## Polar metabolites in human BT-474 breast cancer cells under vehicle control (HILIC, positive ion mode)

BT-474 is a HER2-amplified, oestrogen receptor-positive human breast carcinoma cell line. Cells grown in RPMI-1640 with dialysed serum were given DMSO vehicle for 24 h, washed and extracted with cold 80% methanol. The extracts were measured by targeted HILIC tandem mass spectrometry in positive ion mode, which favours amino acids, amines and vitamins.

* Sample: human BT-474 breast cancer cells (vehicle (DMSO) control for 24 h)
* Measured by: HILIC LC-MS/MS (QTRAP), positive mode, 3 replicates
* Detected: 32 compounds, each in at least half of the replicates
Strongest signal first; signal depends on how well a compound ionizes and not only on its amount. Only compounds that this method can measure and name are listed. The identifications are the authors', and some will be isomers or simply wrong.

* Isoleucine
* Methionine
* Glutamine
* Alanine
* Leucine
* Tyrosine
* Serine
* Tryptophan
* NAD+
* Valine
* CAR 2:0
* Choline
* Proline
* Asparagine
* Thiamine
* Glycine
* Threonine
* Nicotinamide
* Ornithine
* Lysine
* Urea
* Pyridoxine
* Biotin
* Pantothenic acid
* Acetyl-CoA
* NADH
* Citrulline
* Folic acid
* Malonyl-CoA
* Myristoyl-CoA
* Cyanocobalamin
* Adenosylcobalamin

Free amino acids dominate, led by isoleucine, methionine, glutamine and alanine. Acetylcarnitine (CAR 2:0) and choline are also prominent. Cobalamins and long-chain acyl-CoAs are at the bottom of the range.